**At4g09520 (Uncharacterized protein AT4g09520), Arabidopsis thaliana [AT4G09520]**

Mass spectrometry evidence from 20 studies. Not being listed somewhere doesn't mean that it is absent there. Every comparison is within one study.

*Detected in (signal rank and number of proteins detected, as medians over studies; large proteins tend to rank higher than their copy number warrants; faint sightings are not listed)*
• cell suspension culture	rank 780 of 4800 (1 study)
• root	rank 1800 of 7100 (4 studies, 1100 to 3000)
• seed	rank 2000 of 7800 (1 study)
• cultured cells	rank 1500 of 3500 (3 studies, 800 to 1700)
• dry seed	rank 1400 of 2800 (1 study)
• seedling	rank 2500 of 6000 (6 studies, 1600 to 3300)
• whole plant	rank 4500 of 7700 (2 studies, 1800 to 7100)

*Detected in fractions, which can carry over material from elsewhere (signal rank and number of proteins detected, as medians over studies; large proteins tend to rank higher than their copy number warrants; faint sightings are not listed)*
• cell suspension culture, soluble fraction	rank 1100 of 6000 (1 study)
• hypocotyl, cytosol	rank 850 of 2900 (1 study)

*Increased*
• Arabidopsis thaliana plants; carbon starvation vs control with carbon, in atg5 knockout: 1.6× (n=4)